**Slitrk6, SLIT and NTRK-like family, member 6, Rattus norvegicus**

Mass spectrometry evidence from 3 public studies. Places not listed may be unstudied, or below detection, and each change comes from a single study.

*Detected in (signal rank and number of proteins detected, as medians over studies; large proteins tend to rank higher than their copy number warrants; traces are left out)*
  neurointermediate lobe of pituitary [no. 4600 of 7300 (2 studies, 4100 to 5100)]
  INS-1E cells [no. 5500 of 10000 (1 study)]

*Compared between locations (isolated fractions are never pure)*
  nucleus vs total lysate — Rattus norvegicus INS-1E cells — 1.8x higher (n=3)